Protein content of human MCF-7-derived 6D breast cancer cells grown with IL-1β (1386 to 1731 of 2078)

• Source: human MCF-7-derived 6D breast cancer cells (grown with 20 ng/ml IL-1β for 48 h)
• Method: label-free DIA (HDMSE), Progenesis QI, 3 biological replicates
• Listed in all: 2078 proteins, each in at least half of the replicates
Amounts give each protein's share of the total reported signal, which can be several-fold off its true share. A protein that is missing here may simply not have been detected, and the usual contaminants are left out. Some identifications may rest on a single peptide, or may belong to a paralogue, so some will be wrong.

Double-strand break repair protein MRE11 (MRE11): 100 ppm; Dedicator of cytokinesis protein 4 (DOCK4): 100 ppm; Aldehyde dehydrogenase family 3 member A2 (ALDH3A2): 100 ppm; EF-hand domain-containing protein D2 (EFHD2): 100 ppm; Glutathione S-transferase kappa (GSTK1): 100 ppm; Actin-related protein 3B (ACTR3B): 100 ppm; Cytochrome b-c1 complex subunit 1, mitochondrial (UQCRC1): 100 ppm; Hexokinase-2 (HK2): 100 ppm; Histone acetyltransferase type B catalytic subunit (HAT1): 100 ppm; Large ribosomal subunit protein P1 (RPLP1): 100 ppm.
26S proteasome non-ATPase regulatory subunit 14 (PSMD14): 100 ppm; Beclin-1 (BECN1): 100 ppm; SAP domain containing ribonucleoprotein (SARNP): 100 ppm; Plastin-2 (LCP1): 100 ppm; Uncharacterized bromodomain-containing protein 10 (BRD10): 100 ppm; Protein phosphatase 3 regulatory subunit B_ alpha (PPP3R1): 100 ppm; Desmin (DES): 100 ppm; Cyclin-dependent kinase 4 (CDK4): 99 ppm; EF-hand domain-containing protein (H7BYZ3): 99 ppm; Microtubule crosslinking factor 1 (MTCL1): 99 ppm.
Eukaryotic translation initiation factor 3 subunit F (EIF3F): 99 ppm; Nucleolar transcription factor 1 (UBTF): 99 ppm; POTE ankyrin domain family member D (POTED): 99 ppm; AP-1 complex subunit mu-2 (AP1M2): 99 ppm; PEST proteolytic signal-containing nuclear protein (PCNP): 99 ppm; V-type proton ATPase catalytic subunit A (ATP6V1A): 99 ppm; NLR family CARD domain-containing protein 4 (NLRC4): 99 ppm; Plexin-B2 (PLXNB2): 98 ppm; Intraflagellar transport 140 (IFT140): 98 ppm; Programmed cell death protein 4 (PDCD4): 98 ppm.
Ubiquitin-conjugating enzyme E2 L3 (UBE2L3): 98 ppm; Proteasome subunit beta type-6 (PSMB6): 97 ppm; Guanine nucleotide-binding protein G(t) subunit alpha-3 (GNAT3): 97 ppm; Serine/threonine-protein kinase TAO2 (TAOK2): 97 ppm; Fructose-2,6-bisphosphatase TIGAR (TIGAR): 97 ppm; Lysosome-associated membrane glycoprotein 1 (LAMP1): 97 ppm; Putative RNA-binding protein Luc7-like 1 (LUC7L): 97 ppm; Large neutral amino acids transporter small subunit 1 (SLC7A5): 97 ppm; Complement C3 (C3): 97 ppm; Trophinin (TRO): 97 ppm.
Shootin-1 (SHTN1): 97 ppm; Eukaryotic translation initiation factor 6 (EIF6): 96 ppm; Glyoxalase domain-containing protein 4 (GLOD4): 96 ppm; Histone deacetylase 1 (HDAC1): 96 ppm; Heterogeneous nuclear ribonucleoprotein U-like protein 2 (HNRNPUL2-BSCL2): 96 ppm; Sentrin-specific protease 6 (SENP6): 96 ppm; Kinesin light chain 4 (KLC4): 95 ppm; Heterochromatin protein 1-binding protein 3 (HP1BP3): 95 ppm; Copine 1 (CPNE1): 95 ppm; Peptidyl-prolyl cis-trans isomerase C (PPIC): 95 ppm.
Cyclin-dependent kinase 9 (CDK9): 95 ppm; Malectin (MLEC): 95 ppm; Prohibitin (TFCP2): 95 ppm; Tripartite motif-containing protein 16 (TRIM16): 95 ppm; Tubulin-specific chaperone D (TBCD): 95 ppm; Aly/REF export factor (ALYREF): 95 ppm; AP-3 complex subunit beta-1 (AP3B1): 95 ppm; HEAT repeat-containing protein 6 (HEATR6): 95 ppm; Serine/threonine-protein kinase TAO3 (TAOK3): 94 ppm; ATP-binding cassette sub-family E member 1 (ABCE1): 94 ppm.
Vesicular integral-membrane protein VIP36 (LMAN2): 94 ppm; 5'-AMP-activated protein kinase subunit gamma-1 (PRKAG1): 93 ppm; Dual specificity mitogen-activated protein kinase kinase 2 (MAP2K2): 93 ppm; CTP synthase 1 (CTPS1): 93 ppm; Aminopeptidase B (RNPEP): 93 ppm; Cytochrome b-c1 complex subunit Rieske, mitochondrial (UQCRFS1): 93 ppm; Actin related protein 2/3 complex subunit 1B (ARPC1B): 93 ppm; Serine/threonine-protein kinase DCLK2 (DCLK2): 93 ppm; Ubiquitin carboxyl-terminal hydrolase 11 (USP11): 93 ppm; Phosphopentomutase (PGM2): 93 ppm.
Thioredoxin-like protein 1 (TXNL1): 92 ppm; Myosin binding protein C3 (MYBPC3): 92 ppm; Serpin B6 (SERPINB6): 92 ppm; 52 kDa repressor of the inhibitor of the protein kinase (THAP12): 92 ppm; Mitogen-activated protein kinase 3 (MAPK3): 92 ppm; Voltage-gated monoatomic cation channel TMEM109 (TMEM109): 91 ppm; 1-phosphatidylinositol 4,5-bisphosphate phosphodiesterase beta-3 (PLCB3): 91 ppm; Exportin-5 (XPO5): 91 ppm; La ribonucleoprotein 4B (LARP4B): 91 ppm; Septin-11 (SEPTIN11): 90 ppm.
Serine/threonine-protein phosphatase 2A catalytic subunit alpha isoform (PPP2CA): 90 ppm; Eukaryotic translation initiation factor 3 subunit M (EIF3M): 90 ppm; Nuclear autoantigenic sperm protein (NASP): 90 ppm; Cold-inducible RNA-binding protein (CIRBP): 90 ppm; Transportin 1 (TNPO1): 90 ppm; DNA mismatch repair protein Msh2 (MSH2): 90 ppm; Protein transport protein Sec24C (SEC24C): 90 ppm; Acylamino-acid-releasing enzyme (APEH): 90 ppm; AP-1 complex subunit gamma (AP2A2): 90 ppm; Mitogen-activated protein kinase kinase kinase kinase 4 (MAP4K4): 90 ppm.
Mitochondrial proton/calcium exchanger protein (LETM1): 90 ppm; Receptor expression-enhancing protein 5 (REEP5): 89 ppm; Transcription initiation factor TFIID subunit 1-like (TAF1L): 89 ppm; StAR related lipid transfer domain containing 10 (STARD10): 89 ppm; Surfeit locus protein 4 (SURF4): 89 ppm; Protein SEC13 homolog (SEC13): 89 ppm; NAD-dependent protein deacetylase sirtuin-2 (SIRT2): 89 ppm; Unconventional myosin-Ia (MYO1A): 89 ppm; Protein ELYS (AHCTF1): 89 ppm; eIF-2-alpha kinase GCN2 (EIF2AK4): 89 ppm.
Guanine nucleotide-binding protein subunit alpha-13 (GNA13): 89 ppm; Myosin light chain kinase, smooth muscle (MYLK): 89 ppm; Band 4.1-like protein 1 (EPB41L1): 88 ppm; Developmentally-regulated GTP-binding protein 1 (DRG1): 88 ppm; Myosin-IIIa (MYO3A): 88 ppm; Dynamin-1 (DNM1): 88 ppm; Disks large-associated protein 4 (DLGAP4): 88 ppm; Inverted formin 2 (INF2): 88 ppm; Copine-7 (CPNE7): 88 ppm; Phosphatidylinositol-binding clathrin assembly protein (PICALM): 87 ppm.
ATP synthase subunit O_ mitochondrial (H7C0C1): 87 ppm; Transmembrane protein 43 (TMEM43): 87 ppm; Serine/threonine-protein phosphatase PP1-gamma catalytic subunit (PPP1CC): 87 ppm; Adenylosuccinate synthetase isozyme 2 (ADSS2): 87 ppm; Copine 8 (CPNE8): 87 ppm; Ras-related protein Ral-A (RALA): 87 ppm; Gamma-interferon-inducible protein 16 (IFI16): 87 ppm; General transcription factor 3C polypeptide 1 (GTF3C1): 87 ppm; Cyclin-dependent kinase 13 (CDK13): 86 ppm; AP-1 complex subunit gamma-like 2 (AP1G2): 86 ppm.
Centrosomal protein of 128 kDa (CEP128): 86 ppm; Otoferlin (OTOF): 86 ppm; Cytoplasmic FMR1-interacting protein 1 (CYFIP1): 86 ppm; Indoleamine 2,3-dioxygenase 1 (IDO1): 86 ppm; Protein CDV3 homolog (CDV3): 86 ppm; Zinc finger homeobox protein 4 (ZFHX4): 86 ppm; von Willebrand factor A domain-containing protein 5B1 (VWA5B1): 86 ppm; Cytochrome b5 (CYB5A): 85 ppm; Septin-6 (SEPTIN6): 85 ppm; SCP2 sterol-binding domain-containing protein 1 (SCP2D1): 85 ppm.
Laminin subunit alpha-3 (LAMA3): 85 ppm; ATP-dependent RNA helicase DDX19B (DDX19B): 85 ppm; Huntingtin (HTT): 84 ppm; Ras-related protein Rap-1A (RAP1A): 84 ppm; Intersectin-2 (ITSN2): 84 ppm; Thioredoxin domain-containing protein 5 (TXNDC5): 84 ppm; WD repeat-containing protein 87 (WDR87): 84 ppm; Histone deacetylase 2 (HDAC2): 83 ppm; DNA topoisomerase 2-alpha (TOP2A): 83 ppm; DH domain-containing protein (LOC107987545): 83 ppm.
RNA helicase (hCG_2043426): 83 ppm; Methionine--tRNA ligase, cytoplasmic (MARS1): 83 ppm; Serine/threonine-protein phosphatase 2A catalytic subunit beta isoform (PPP2CB): 82 ppm; ERO1-like protein beta (ERO1B): 82 ppm; Beta-hexosaminidase subunit beta (HEXB): 82 ppm; Nucleobindin-1 (NUCB1): 82 ppm; Nudix hydrolase 5 (NUDT5): 81 ppm; Ribonuclease inhibitor (RNH1): 81 ppm; Copine-6 (CPNE6): 81 ppm; Protein transport protein Sec24D (SEC24D): 81 ppm.
Aldo-keto reductase family 1 member B10 (AKR1B10): 81 ppm; V-type proton ATPase subunit H (ATP6V1H): 81 ppm; UDP-glucuronosyltransferase 1A4 (UGT1A4): 81 ppm; NADH dehydrogenase [ubiquinone] iron-sulfur protein 3, mitochondrial (NDUFS3): 81 ppm; Putative histone H2B type 2-D (H2BC19P): 81 ppm; Guanine nucleotide-binding protein G(olf) subunit alpha (GNAL): 81 ppm; Endophilin-B2 (SH3GLB2): 80 ppm; Synaptic vesicle membrane protein VAT-1 homolog (VAT1): 80 ppm; Aldo-keto reductase family 1 member C3 (AKR1C3): 80 ppm; Aldo-keto reductase family 7 member A2 (AKR7A2): 80 ppm.
formate--tetrahydrofolate ligase (MTHFD1L): 80 ppm; RNA helicase (DDX19A): 80 ppm; LisH domain-containing protein ARMC9 (ARMC9): 80 ppm; cAMP-regulated phosphoprotein 19 (ARPP19): 79 ppm; Copine-5 (CPNE5): 79 ppm; Fumarylacetoacetase (FAH): 79 ppm; Semaphorin-3F (SEMA3F): 79 ppm; Acyl-CoA dehydrogenase family member 10 (ACAD10): 79 ppm; Copine-9 (CPNE9): 79 ppm; Tyrosine-protein kinase CSK (CSK): 79 ppm.
Protein mago nashi homolog (MAGOH): 79 ppm; E3 ubiquitin-protein ligase SHPRH (SHPRH): 78 ppm; Transmembrane protein 205 (TMEM205): 78 ppm; Mago homolog B_ exon junction complex subunit (MAGOHB): 78 ppm; Phospholipid-transporting ATPase ABCA3 (ABCA3): 78 ppm; ERI1 exoribonuclease 2 (ERI2): 78 ppm; Proliferating cell nuclear antigen (PCNA): 78 ppm; RUN and FYVE domain containing 1 (RUFY1): 78 ppm; Ras homolog family member C (RHOC): 78 ppm; Succinate dehydrogenase [ubiquinone] flavoprotein subunit_ mitochondrial (A0A494C1T6): 77 ppm.
2'-5' oligoadenylate synthase (OAS3): 77 ppm; Protein shortage in chiasmata 1 ortholog (SHOC1): 77 ppm; Small ribosomal subunit protein uS9m (MRPS9): 77 ppm; Integrin beta-1 (ITGB1): 77 ppm; Nucleolar protein 56 (NOP56): 77 ppm; WASH complex subunit 4 (WASHC4): 77 ppm; RANBP2-like and GRIP domain-containing protein 5/6 (RGPD5): 77 ppm; STE20-like serine/threonine-protein kinase (SLK): 77 ppm; FERM and PDZ domain containing 3 (FRMPD3): 77 ppm; Guanine nucleotide exchange factor VAV2 (VAV2): 77 ppm.
Heterogeneous nuclear ribonucleoprotein U like 1 (HNRNPUL1): 77 ppm; Glutathione S-transferase Mu 2 (GSTM2): 76 ppm; FERM and PDZ domain containing 2 (FRMPD2): 76 ppm; Squalene synthase (FDFT1): 76 ppm; TBC1 domain family member 8B (TBC1D8B): 76 ppm; Nodal modulator 3 (NOMO3): 76 ppm; Lysosomal alpha-glucosidase (GAA): 76 ppm; Hydroxymethylglutaryl-CoA synthase, cytoplasmic (HMGCS1): 76 ppm; BOS complex subunit NOMO2 (NOMO2): 75 ppm; Kelch-like protein 9 (KLHL9): 75 ppm.
Protein phosphatase 1 regulatory subunit 7 (PPP1R7): 75 ppm; RNA-binding protein 8A (RBM8A): 75 ppm; Heme oxygenase 2 (HMOX2): 75 ppm; Adenylate kinase isoenzyme 1 (AK1): 75 ppm; Annexin A11 (ANXA11): 75 ppm; Myosin light chain kinase 2, skeletal/cardiac muscle (MYLK2): 75 ppm; Peripherin (PRPH): 75 ppm; AT-rich interactive domain-containing protein 4A (ARID4A): 74 ppm; Elongation factor Ts, mitochondrial (TSFM): 74 ppm; Cytochrome b5 reductase 3 (CYB5R3): 74 ppm.
Signal recognition particle 14 kDa protein (SRP14): 74 ppm; Ladinin-1 (LAD1): 73 ppm; Kinesin-like protein KIFC2 (KIFC2): 73 ppm; Triokinase/FMN cyclase (TKFC): 73 ppm; NADPH:adrenodoxin oxidoreductase, mitochondrial (FDXR): 73 ppm; ATP-binding cassette sub-family F member 2 (ABCF2): 73 ppm; NBAS subunit of NRZ tethering complex (NBAS): 72 ppm; Endosulfine alpha (ENSA): 72 ppm; PAT complex subunit CCDC47 (CCDC47): 72 ppm; Unconventional myosin-Ic (MYO1C): 72 ppm.
Erythroid differentiation-related factor 1 (EDRF1): 72 ppm; Casein kinase II subunit alpha 3 (CSNK2A3): 72 ppm; Transmembrane p24 trafficking protein 2 (TMED2): 72 ppm; Unconventional myosin-VIIa (MYO7A): 71 ppm; Guanine nucleotide-binding protein G(I)/G(S)/G(T) subunit beta-3 (GNB3): 71 ppm; Glutathione S-transferase zeta 1 (GSTZ1): 71 ppm; Liprin-alpha-2 (PPFIA2): 70 ppm; Nodal modulator 1 (NOMO1): 70 ppm; Adenylate cyclase type 10 (ADCY10): 70 ppm; CTP synthase 2 (CTPS2): 70 ppm.
Stomatin-like protein 2, mitochondrial (STOML2): 70 ppm; Zinc finger CCCH-type antiviral protein 1 (ZC3HAV1): 70 ppm; Protein transport protein Sec23B (SEC23B): 70 ppm; Golgin A2 (GOLGA2): 70 ppm; AP-2 complex subunit alpha-1 (AP2A1): 69 ppm; Transmembrane glycoprotein NMB (GPNMB): 69 ppm; ADP-ribosylation factor-like protein 8B (ARL8B): 69 ppm; Protein scribble homolog (SCRIB): 69 ppm; RANBP2 like and GRIP domain containing 6 (RGPD6): 68 ppm; Peptidase_ mitochondrial processing subunit alpha (PMPCA): 68 ppm.
Atlastin GTPase 3 (ATL3): 68 ppm; RANBP2 like and GRIP domain containing 8 (RGPD8): 68 ppm; Sarcoplasmic/endoplasmic reticulum calcium ATPase 3 (ATP2A3): 68 ppm; Probable ATP-dependent RNA helicase DDX27 (DDX27): 67 ppm; Dynamin-1-like protein (DNM1L): 67 ppm; ubiquitinyl hydrolase 1 (USP39): 67 ppm; Guanine nucleotide-binding protein G(i) subunit alpha-1 (GNAI1): 67 ppm; NADH dehydrogenase [ubiquinone] flavoprotein 2, mitochondrial (NDUFV2): 67 ppm; NBPF member 9 (NBPF9): 67 ppm; TUB like protein 3 (TULP3): 67 ppm.
Proteasome subunit alpha type (B4DEV8): 66 ppm; Poly(A) RNA polymerase, mitochondrial (MTPAP): 66 ppm; Tripartite motif-containing protein 46 (TRIM46): 66 ppm; PDZ domain-containing protein GIPC1 (GIPC1): 66 ppm; Palmitoyl-protein thioesterase 1 (PPT1): 66 ppm; Transforming protein RhoA (RHOA): 66 ppm; Plasma membrane calcium-transporting ATPase 1 (ATP2B1): 66 ppm; NADPH--hemoprotein reductase (POR): 66 ppm; Cyclin-dependent kinase 2 (CDK2): 65 ppm; TBC1 domain family member 9 (TBC1D9): 65 ppm.
Dehydrogenase/reductase SDR family member 2, mitochondrial (DHRS2): 65 ppm; Superoxide dismutase [Mn], mitochondrial (SOD2): 65 ppm; Serine/threonine-protein phosphatase 6 regulatory subunit 3 (PPP6R3): 64 ppm; Phenylalanine--tRNA ligase alpha subunit (FARSA): 64 ppm; Tropomodulin-3 (TMOD3): 64 ppm; Transcription factor A, mitochondrial (TFAM): 64 ppm; Septin-14 (SEPTIN14): 64 ppm; Mitogen-activated protein kinase kinase kinase 21 (MAP3K21): 64 ppm; RNA-binding protein 8A (A0A0J9YW13): 64 ppm; Dolichol-phosphate mannosyltransferase subunit 1 (DPM1): 64 ppm.
Guanine nucleotide-binding protein G(o) subunit alpha (GNAO1): 64 ppm; Double-stranded RNA-specific adenosine deaminase (ADAR): 63 ppm; Acidic leucine-rich nuclear phosphoprotein 32 family member D (ANP32D): 63 ppm; Signal peptidase complex catalytic subunit SEC11A (SEC11A): 63 ppm; Asparagine synthetase [glutamine-hydrolyzing] (ASNS): 63 ppm; Zinc finger protein 324A (ZNF324): 63 ppm; Catalase (CAT): 63 ppm; DNA polymerase (POLD1): 63 ppm; Eukaryotic translation initiation factor 5 (EIF5): 63 ppm; Catenin beta-1 (CTNNB1): 63 ppm.
Endoplasmic reticulum transmembrane helix translocase (ATP13A1): 63 ppm; Coatomer subunit gamma-2 (COPG2): 63 ppm; Histone acetyltransferase (KAT6A): 63 ppm; Protein phosphatase Slingshot homolog 1 (SSH1): 63 ppm; 3-mercaptopyruvate sulfurtransferase (MPST): 63 ppm; Protein FAM135A (FAM135A): 62 ppm; DUF3456 domain-containing protein (F8W031): 62 ppm; Coronin-1B (CORO1B): 62 ppm; Ribosomal protein S5 (RPS5): 62 ppm; Rho guanine nucleotide exchange factor 40 (ARHGEF40): 62 ppm.
ATP-dependent RNA helicase DDX42 (DDX42): 62 ppm; Sorting nexin-9 (SNX9): 62 ppm; Cytosol aminopeptidase (LAP3): 62 ppm; Melanoma-associated antigen D2 (MAGED2): 62 ppm; Galectin-1 (LGALS1): 61 ppm; Arf-GAP with GTPase, ANK repeat and PH domain-containing protein 1 (AGAP1): 61 ppm; Very-long-chain (3R)-3-hydroxyacyl-CoA dehydratase 3 (HACD3): 61 ppm; Peptidylprolyl isomerase (A0A087WV48): 61 ppm; Protein phosphatase 1G (PPM1G): 61 ppm; Ras-related protein Rab-18 (RAB18): 61 ppm.
E3 ubiquitin-protein ligase TRIM23 (TRIM23): 61 ppm; Serine/arginine repetitive matrix protein 1 (SRRM1): 61 ppm; Delta-1-pyrroline-5-carboxylate dehydrogenase, mitochondrial (ALDH4A1): 61 ppm; Guanine nucleotide-binding protein subunit alpha-12 (GNA12): 61 ppm; Centrin-1 (CETN1): 61 ppm; Anillin (ANLN): 60 ppm; Guanine nucleotide-binding protein G(t) subunit alpha-1 (GNAT1): 60 ppm; Small nuclear ribonucleoprotein polypeptide A (SNRPA): 60 ppm; Small ribosomal subunit protein mS39 (PTCD3): 60 ppm; V-type proton ATPase subunit C 1 (ATP6V1C1): 60 ppm.
ADP-ribosylation factor-like protein 8A (ARL8A): 60 ppm; Apoptosis-associated speck-like protein containing a CARD (PYCARD): 59 ppm; G protein subunit alpha transducin 2 (GNAT2): 59 ppm; Calpain small subunit 2 (CAPNS2): 59 ppm; Alcohol dehydrogenase class-3 (ADH5): 59 ppm; Glyoxylate reductase/hydroxypyruvate reductase (GRHPR): 59 ppm; Folliculin-interacting protein 1 (FNIP1): 59 ppm; FAS-associated factor 2 (FAF2): 59 ppm; Mitochondrial 2-oxoglutarate/malate carrier protein (SLC25A11): 59 ppm; Growth hormone-inducible transmembrane protein (GHITM): 59 ppm.
ATPase GET3 (GET3): 58 ppm; Zinc finger protein 516 (ZNF516): 58 ppm; AP-2 complex subunit mu (AP2M1): 58 ppm; Cytoplasmic dynein 1 light intermediate chain 2 (DYNC1LI2): 58 ppm; Ubiquitin-conjugating enzyme E2 L5 (UBE2L5): 58 ppm; Tumor-associated calcium signal transducer 2 (TACSTD2): 58 ppm; Coiled-coil-helix-coiled-coil-helix domain containing 3 (CHCHD3): 58 ppm; UDP-glucuronosyltransferase 1A5 (UGT1A5): 57 ppm; Protein prune homolog 2 (PRUNE2): 57 ppm; Nucleolysin TIAR (TIAL1): 57 ppm.
Probable ATP-dependent RNA helicase DDX41 (DDX41): 57 ppm; UMP-CMP kinase (CMPK1): 57 ppm; Mitogen-activated protein kinase kinase kinase kinase 3 (MAP4K3): 57 ppm; Eukaryotic translation initiation factor 2A (EIF2A): 57 ppm; GTPase HRas (HRAS): 57 ppm; tRNA-dihydrouridine(20) synthase [NAD(P)+]-like (DUS2): 57 ppm; Drebrin-like protein (DBNL): 57 ppm; Aflatoxin B1 aldehyde reductase member 4 (AKR7L): 56 ppm; FAD synthase (FLAD1): 56 ppm; Platelet-activating factor acetylhydrolase IB subunit alpha1 (PAFAH1B3): 56 ppm.
Endoplasmic reticulum protein 44 (ERP44): 56 ppm; RANBP2 like and GRIP domain containing 1 (RGPD1): 56 ppm; Apoptotic chromatin condensation inducer in the nucleus (ACIN1): 56 ppm; Phosphatidylinositol 5-phosphate 4-kinase type-2 gamma (PIP4K2C): 55 ppm; Dynactin subunit 1 (DCTN1): 55 ppm; Protein PRRC1 (PRRC1): 55 ppm.